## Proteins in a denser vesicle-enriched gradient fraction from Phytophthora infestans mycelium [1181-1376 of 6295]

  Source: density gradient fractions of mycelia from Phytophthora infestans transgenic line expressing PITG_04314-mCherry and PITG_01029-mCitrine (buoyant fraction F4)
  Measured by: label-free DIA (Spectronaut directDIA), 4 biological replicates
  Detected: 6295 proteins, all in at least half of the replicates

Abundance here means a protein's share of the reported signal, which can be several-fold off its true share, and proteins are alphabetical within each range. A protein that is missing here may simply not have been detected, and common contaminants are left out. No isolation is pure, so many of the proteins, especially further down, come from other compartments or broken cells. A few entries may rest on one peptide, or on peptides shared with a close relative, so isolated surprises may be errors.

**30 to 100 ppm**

| gene | accession | name |
| --- | --- | --- |
| PITG_00034 | transcript=PITG_00034-t26_1 | aldehyde dehydrogenase, putative |
| PITG_00049 | transcript=PITG_00049-t26_1 | conserved hypothetical protein |
| PITG_00069 | transcript=PITG_00069-t26_1 | conserved hypothetical protein |
| PITG_00208 | transcript=PITG_00208-t26_1 | protein kinase, putative |
| PITG_00213 | transcript=PITG_00213-t26_1 | hypothetical protein |
| PITG_00274 | transcript=PITG_00274-t26_1 | ryanodine-inositol 1,4,5-triphosphate receptor Ca2 channel (RIR-CaC) family protein |
| PITG_00401 | transcript=PITG_00401-t26_1 | ribosome maturation protein SBDS, putative |
| PITG_00431 | transcript=PITG_00431-t26_1 | calcineurin-like phosphoesterase, putative |
| PITG_00451 | transcript=PITG_00451-t26_1 | 2-oxoisovalerate dehydrogenase subunit beta, mitochondrial precursor |
| PITG_00505 | transcript=PITG_00505-t26_1 | ubiquitin-conjugating enzyme E2, putative |
| PITG_00588 | transcript=PITG_00588-t26_1 | cathepsin, cysteine protease family C01A, putative |
| PITG_00623 | transcript=PITG_00623-t26_1 | 4-aminobutyrate aminotransferase, putative |
| PITG_00663 | transcript=PITG_00663-t26_1 | rRNA methyltransferase, putative |
| PITG_00765 | transcript=PITG_00765-t26_1 | flagellar adenylate kinase |
| PITG_00864 | transcript=PITG_00864-t26_1 | conserved hypothetical protein |
| PITG_00867 | transcript=PITG_00867-t26_1 | conserved hypothetical protein |
| PITG_01034 | transcript=PITG_01034-t26_1 | Mitochondrial Carrier (MC) Family |
| PITG_01058 | transcript=PITG_01058-t26_1 | conserved hypothetical protein |
| PITG_01094 | transcript=PITG_01094-t26_1 | 26S proteasome non-ATPase regulatory subunit 11, putative |
| PITG_01121 | transcript=PITG_01121-t26_1 | ras family GTPase, putative |
| PITG_01138 | transcript=PITG_01138-t26_1 | beta-galactosidase, putative |
| PITG_01322 | transcript=PITG_01322-t26_1 | myosin-like protein |
| PITG_01400 | transcript=PITG_01400-t26_1 | Argonaute3 (AGO3) |
| PITG_01417 | transcript=PITG_01417-t26_1 | serine/threonine-protein phosphatase PP2A |
| PITG_01453 | transcript=PITG_01453-t26_1 | ubiquitin-specific protease, putative |
| PITG_01508 | transcript=PITG_01508-t26_1 | conserved hypothetical protein |
| PITG_01622 | transcript=PITG_01622-t26_1 | myosin-like protein |
| PITG_01648 | transcript=PITG_01648-t26_1 | conserved hypothetical protein |
| PITG_01679 | transcript=PITG_01679-t26_1 | conserved hypothetical protein |
| PITG_01761 | transcript=PITG_01761-t26_1 | proline oxidase, putative |
| PITG_01778 | transcript=PITG_01778-t26_1 | soluble pyridine nucleotide transhydrogenase, putative |
| PITG_01846 | transcript=PITG_01846-t26_1 | actin-related protein 2/3 complex subunit, putative |
| PITG_02079 | transcript=PITG_02079-t26_1 | conserved hypothetical protein |
| PITG_02268 | transcript=PITG_02268-t26_1 | conserved hypothetical protein |
| PITG_02401 | transcript=PITG_02401-t26_1 | phosphatidylinositol-3,4,5-trisphosphate 3-phosphatase, putative |
| PITG_02420 | transcript=PITG_02420-t26_1 | DNA-directed RNA polymerase I subunit RPA2, putative |
| PITG_02468 | transcript=PITG_02468-t26_1 | conserved hypothetical protein |
| PITG_02482 | transcript=PITG_02482-t26_1 | ATP-dependent RNA helicase DHX8 |
| PITG_02494 | transcript=PITG_02494-t26_1 | conserved hypothetical protein |
| PITG_02546 | transcript=PITG_02546-t26_1 | ubiquitin carboxyl-terminal hydrolase, putative |
| PITG_02577 | transcript=PITG_02577-t26_1 | conserved hypothetical protein |
| PITG_02594 | transcript=PITG_02594-t26_1 | glutamate decarboxylase |
| PITG_02697 | transcript=PITG_02697-t26_1 | ATP-binding Cassette (ABC) Superfamily |
| PITG_02729 | transcript=PITG_02729-t26_1 | chromodomain protein, putative |
| PITG_02797 | transcript=PITG_02797-t26_1 | ribosomal RNA large subunit methyltransferase N, putative |
| PITG_02824 | transcript=PITG_02824-t26_1 | Sulfate Permease (SulP) Family |
| PITG_03065 | transcript=PITG_03065-t26_1 | conserved hypothetical protein |
| PITG_03094 | transcript=PITG_03094-t26_1 | conserved hypothetical protein |
| PITG_03156 | transcript=PITG_03156-t26_1 | pre-rRNA-processing protein TSR1 |
| PITG_03245 | transcript=PITG_03245-t26_1 | conserved hypothetical protein |
| PITG_03452 | transcript=PITG_03452-t26_1 | conserved hypothetical protein |
| PITG_03716 | transcript=PITG_03716-t26_1 | conserved hypothetical protein |
| PITG_03790 | transcript=PITG_03790-t26_1 | conserved hypothetical protein |
| PITG_03802 | transcript=PITG_03802-t26_1 | eukaryotic translation initiation factor 6 |
| PITG_03897 | transcript=PITG_03897-t26_1 | conserved hypothetical protein |
| PITG_03987 | transcript=PITG_03987-t26_1 | DEAD/DEAH box RNA helicase, putative |
| PITG_04131 | transcript=PITG_04131-t26_1 | glycoside hydrolase, putative |
| PITG_04395 | transcript=PITG_04395-t26_1 | pre-mRNA-processing protein, putative |
| PITG_04398 | transcript=PITG_04398-t26_1 | Amino Acid/Auxin Permease (AAAP) Family |
| PITG_04487 | transcript=PITG_04487-t26_1 | conserved hypothetical protein |
| PITG_04709 | transcript=PITG_04709-t26_1 | DNA ligase, putative |
| PITG_05006 | transcript=PITG_05006-t26_1 | U1 small nuclear ribonucleoprotein A |
| PITG_05007 | transcript=PITG_05007-t26_1 | glutaminyl-tRNA synthetase, putative |
| PITG_05049 | transcript=PITG_05049-t26_1 | Crinkler (CRN) family protein |
| PITG_05300 | transcript=PITG_05300-t26_1 | methyltransferase |
| PITG_05302 | transcript=PITG_05302-t26_1 | replication factor C subunit 5 |
| PITG_05318 | transcript=PITG_05318-t26_1 | N-(5'-phosphoribosyl)anthranilate isomerase indole-3-glycerol-phosphate synthase, putative |
| PITG_05410 | transcript=PITG_05410-t26_1 | transmembrane protein, putative |
| PITG_05592 | transcript=PITG_05592-t26_1 | conserved hypothetical protein |
| PITG_05610 | transcript=PITG_05610-t26_1 | conserved hypothetical protein |
| PITG_05669 | transcript=PITG_05669-t26_1 | conserved hypothetical protein |
| PITG_05991 | transcript=PITG_05991-t26_1 | FKBP-type peptidyl-prolyl cis-trans isomerase, putative |
| PITG_05998 | transcript=PITG_05998-t26_1 | ribonucleoside-diphosphate reductase large subunit |
| PITG_06075 | transcript=PITG_06075-t26_1 | conserved hypothetical protein |
| PITG_06255 | transcript=PITG_06255-t26_1 | conserved hypothetical protein |
| PITG_06408 | transcript=PITG_06408-t26_1 | conserved hypothetical protein |
| PITG_06410 | transcript=PITG_06410-t26_1 | conserved hypothetical protein |
| PITG_06510 | transcript=PITG_06510-t26_1 | conserved hypothetical protein |
| PITG_06556 | transcript=PITG_06556-t26_1 | transmembrane protein, putative |
| PITG_06597 | transcript=PITG_06597-t26_1 | protein phosphatase 2A regulatory B subunit, putative |
| PITG_06662 | transcript=PITG_06662-t26_1 | conserved hypothetical protein |
| PITG_06692 | transcript=PITG_06692-t26_1 | serine protease family S09X, putative |
| PITG_06929 | transcript=PITG_06929-t26_1 | myotubularin-like protein |
| PITG_06986 | transcript=PITG_06986-t26_1 | 5'-3' exoribonuclease, putative |
| PITG_07197 | transcript=PITG_07197-t26_1 | 3-ketoacyl-CoA thiolase, mitochondrial |
| PITG_07249 | transcript=PITG_07249-t26_1 | conserved hypothetical protein |
| PITG_07638 | transcript=PITG_07638-t26_1 | phospholipase A2, putative |
| PITG_07655 | transcript=PITG_07655-t26_1 | conserved hypothetical protein |
| PITG_07656 | transcript=PITG_07656-t26_1 | ubiquitin-specific protease, putative |
| PITG_07903 | transcript=PITG_07903-t26_1 | 26S proteasome non-ATPase regulatory subunit, putative |
| PITG_07914 | transcript=PITG_07914-t26_1 | synaptobrevin-like protein |
| PITG_07948 | transcript=PITG_07948-t26_1 | choline dehydrogenase, putative |
| PITG_07967 | transcript=PITG_07967-t26_1 | protein kinase, putative |
| PITG_07975 | transcript=PITG_07975-t26_1 | methylcrotonoyl-CoA carboxylase beta chain, mitochondrial precursor |
| PITG_08059 | transcript=PITG_08059-t26_1 | conserved hypothetical protein |
| PITG_08206 | transcript=PITG_08206-t26_1 | signal peptidase complex subunit 3, putative |
| PITG_08408 | transcript=PITG_08408-t26_1 | conserved hypothetical protein |
| PITG_08491 | transcript=PITG_08491-t26_1 | 12-oxophytodienoate reductase, putative |
| PITG_08580 | transcript=PITG_08580-t26_1 | conserved hypothetical protein |
| PITG_08613 | transcript=PITG_08613-t26_1 | cell 5A endo-1,4-betaglucanase, putative |
| PITG_08997 | transcript=PITG_08997-t26_1 | ATP-dependent RNA helicase DBP5, putative |
| PITG_09419 | transcript=PITG_09419-t26_1 | gamma-soluble NSF attachment protein, putative |
| PITG_09440 | transcript=PITG_09440-t26_1 | conserved hypothetical protein |
| PITG_09442 | transcript=PITG_09442-t26_1 | 40S ribosomal protein S21 |
| PITG_09456 | transcript=PITG_09456-t26_1 | nitroreductase family, putative |
| PITG_09521 | transcript=PITG_09521-t26_1 | conserved hypothetical protein |
| PITG_09610 | transcript=PITG_09610-t26_1 | U6 snRNA-associated Sm-like protein |
| PITG_09669 | transcript=PITG_09669-t26_1 | protein kinase |
| PITG_09707 | transcript=PITG_09707-t26_1 | mitochondrial import inner membrane translocase subunit Tim17, putative |
| PITG_09862 | transcript=PITG_09862-t26_1 | conserved hypothetical protein |
| PITG_10005 | transcript=PITG_10005-t26_1 | conserved hypothetical protein |
| PITG_10034 | transcript=PITG_10034-t26_1 | fatty acyl-CoA reductase, putative |
| PITG_10053 | transcript=PITG_10053-t26_1 | conserved hypothetical protein |
| PITG_10140 | transcript=PITG_10140-t26_1 | Mitochondrial Carrier (MC) Family |
| PITG_10264 | transcript=PITG_10264-t26_1 | D-3-phosphoglycerate dehydrogenase |
| PITG_10442 | transcript=PITG_10442-t26_1 | conserved hypothetical protein |
| PITG_10445 | transcript=PITG_10445-t26_1 | DNA-directed RNA polymerase I, II, and III subunit RPABC1, putative |
| PITG_10501 | transcript=PITG_10501-t26_1 | conserved hypothetical protein |
| PITG_10832 | transcript=PITG_10832-t26_1 | protein recA |
| PITG_10926 | transcript=PITG_10926-t26_1 | fatty acid synthase subunit alpha, putative |
| PITG_10968 | transcript=PITG_10968-t26_1 | CCR4-NOT transcription complex subunit, putative |
| PITG_11065 | transcript=PITG_11065-t26_1 | NAD-dependent malic enzyme, putative |
| PITG_11171 | transcript=PITG_11171-t26_1 | conserved hypothetical protein |
| PITG_11458 | transcript=PITG_11458-t26_1 | prostaglandin E synthase, putative |
| PITG_11588 | transcript=PITG_11588-t26_1 | hypothetical cleavage-induced protein |
| PITG_11656 | transcript=PITG_11656-t26_1 | long-chain-fatty-acid-CoA ligase, putative |
| PITG_11690 | transcript=PITG_11690-t26_1 | conserved hypothetical protein |
| PITG_11750 | transcript=PITG_11750-t26_1 | serine/threonine protein phosphatase 2A 59 kDa regulatory subunit B' gamma, putative |
| PITG_12037 | transcript=PITG_12037-t26_1 | ferredoxin-dependent glutamate synthase, putative |
| PITG_12122 | transcript=PITG_12122-t26_1 | proteasome subunit alpha type-5, putative |
| PITG_12256 | transcript=PITG_12256-t26_1 | anoctamin-like protein |
| PITG_12347 | transcript=PITG_12347-t26_1 | conserved hypothetical protein |
| PITG_12478 | transcript=PITG_12478-t26_1 | conserved hypothetical protein |
| PITG_12683 | transcript=PITG_12683-t26_1 | conserved hypothetical protein |
| PITG_12694 | transcript=PITG_12694-t26_1 | protein transport protein SEC13 |
| PITG_12797 | transcript=PITG_12797-t26_1 | regulator of nonsense transcripts 2, putative |
| PITG_12887 | transcript=PITG_12887-t26_1 | conserved hypothetical protein |
| PITG_12905 | transcript=PITG_12905-t26_1 | transmembrane protein, putative |
| PITG_13005 | transcript=PITG_13005-t26_1 | solute carrier family 2, facilitated glucose transporter, putative |
| PITG_13015 | transcript=PITG_13015-t26_1 | conserved hypothetical protein |
| PITG_13016 | transcript=PITG_13016-t26_1 | pescadillo-like protein |
| PITG_13043 | transcript=PITG_13043-t26_1 | conserved hypothetical protein |
| PITG_13152 | transcript=PITG_13152-t26_1 | conserved hypothetical protein |
| PITG_13165 | transcript=PITG_13165-t26_1 | D-3-phosphoglycerate dehydrogenase, putative |
| PITG_13252 | transcript=PITG_13252-t26_1 | conserved hypothetical protein |
| PITG_13262 | transcript=PITG_13262-t26_1 | cystathionine beta-synthase |
| PITG_13407 | transcript=PITG_13407-t26_1 | serine protease family S33, putative |
| PITG_13660 | transcript=PITG_13660-t26_1 | conserved hypothetical protein |
| PITG_13661 | transcript=PITG_13661-t26_1 | conserved hypothetical protein |
| PITG_13722 | transcript=PITG_13722-t26_1 | conserved hypothetical protein |
| PITG_13960 | transcript=PITG_13960-t26_1 | endoribonuclease L-PSP, putative |
| PITG_14111 | transcript=PITG_14111-t26_1 | vacuolar protein sorting-associated protein, putative |
| PITG_14284 | transcript=PITG_14284-t26_1 | conserved hypothetical protein |
| PITG_14441 | transcript=PITG_14441-t26_1 | cytoskeleton-associated protein, putative |
| PITG_14455 | transcript=PITG_14455-t26_1 | Cation Diffusion Facilitator (CDF) Family |
| PITG_14579 | transcript=PITG_14579-t26_1 | conserved hypothetical protein |
| PITG_14608 | transcript=PITG_14608-t26_1 | 39S ribosomal protein L24, mitochondrial, putative |
| PITG_15154 | transcript=PITG_15154-t26_1 | conserved hypothetical protein |
| PITG_15228 | transcript=PITG_15228-t26_1 | transmembrane protein, putative |
| PITG_15640 | transcript=PITG_15640-t26_1 | peroxisomal 2,4-dienoyl-CoA reductase, putative |
| PITG_15705 | transcript=PITG_15705-t26_1 | dihydrolipoamide succinyltransferase, putative |
| PITG_15848 | transcript=PITG_15848-t26_1 | conserved hypothetical protein |
| PITG_16528 | transcript=PITG_16528-t26_1 | hsp70-like protein |
| PITG_17005 | transcript=PITG_17005-t26_1 | conserved hypothetical protein |
| PITG_17130 | transcript=PITG_17130-t26_1 | glyceraldehyde-3-phosphate dehydrogenase, putative |
| PITG_17249 | transcript=PITG_17249-t26_1 | Chloride Channel (ClC) Family |
| PITG_17349 | transcript=PITG_17349-t26_1 | conserved hypothetical protein |
| PITG_17359 | transcript=PITG_17359-t26_1 | calcium/calmodulin-dependent protein kinase kinase, putative |
| PITG_17507 | transcript=PITG_17507-t26_1 | glucosylceramidase, putative |
| PITG_17596 | transcript=PITG_17596-t26_1 | conserved hypothetical protein |
| PITG_17607 | transcript=PITG_17607-t26_1 | elongation factor Ts, putative |
| PITG_17708 | transcript=PITG_17708-t26_1 | conserved hypothetical protein |
| PITG_17787 | transcript=PITG_17787-t26_1 | Arsenite-Antimonite (ArsAB) Efflux Family |
| PITG_17992 | transcript=PITG_17992-t26_1 | P-3 complex subunit mu, putative |
| PITG_18014 | transcript=PITG_18014-t26_1 | conserved hypothetical protein |
| PITG_18187 | transcript=PITG_18187-t26_1 | sulfite reductase |
| PITG_18237 | transcript=PITG_18237-t26_1 | replication factor C subunit 2 |
| PITG_18248 | transcript=PITG_18248-t26_1 | acetate kinase |
| PITG_18459 | transcript=PITG_18459-t26_1 | conserved hypothetical protein |
| PITG_18650 | transcript=PITG_18650-t26_1 | proteasomal ubiquitin receptor ADRM1-like protein |
| PITG_18655 | transcript=PITG_18655-t26_1 | conserved hypothetical protein |
| PITG_18755 | transcript=PITG_18755-t26_1 | SDA1 family protein |
| PITG_19163 | transcript=PITG_19163-t26_1 | ATP-dependent RNA helicase, putative |
| PITG_19168 | transcript=PITG_19168-t26_1 | conserved hypothetical protein |
| PITG_19314 | transcript=PITG_19314-t26_1 | replication factor C subunit 3 |
| PITG_19531 | transcript=PITG_19531-t26_1 | 50S ribosomal protein L25, putative |
| PITG_19550 | transcript=PITG_19550-t26_1 | phosphatidylserine decarboxylase, putative |
| PITG_19656 | transcript=PITG_19656-t26_1 | GMP synthase |
| PITG_19750 | transcript=PITG_19750-t26_1 | conserved hypothetical protein |
| PITG_20491 | transcript=PITG_20491-t26_1 | fumarylacetoacetase |
| PITG_20717 | transcript=PITG_20717-t26_1 | conserved hypothetical protein |
| PITG_20727 | transcript=PITG_20727-t26_1 | conserved hypothetical protein |
| PITG_20792 | transcript=PITG_20792-t26_1 | soluble calcium-activated nucleotidase, putative |
| PITG_21128 | transcript=PITG_21128-t26_1 | succinyl CoA transferase, putative |
| PITG_21568 | transcript=PITG_21568-t26_1 | histone H1, putative |
| PITG_22107 | transcript=PITG_22107-t26_1 | conserved hypothetical protein |